ALKBH1C (DNA N(6)-methyladenine demethylase ALKBH1C) in Arabidopsis thaliana

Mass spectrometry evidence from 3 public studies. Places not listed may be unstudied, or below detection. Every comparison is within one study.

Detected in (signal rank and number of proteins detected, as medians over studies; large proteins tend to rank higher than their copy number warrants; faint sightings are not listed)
seedling: no. 4100 of 5800 (1 study)
whole plant: no. 7000 of 10000 (1 study)

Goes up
Cvi-0 vs Col-0, imbibed seeds, monosomal fraction, in seeds of Arabidopsis thaliana accession Cvi-0 vs seeds of Arabidopsis thaliana accession Col-0: 2.1x (n=3)
Cvi-0 vs Col-0, imbibed seeds, polysomal fraction, in seeds of Arabidopsis thaliana accession Cvi-0 vs seeds of Arabidopsis thaliana accession Col-0: 4.1x (n=3)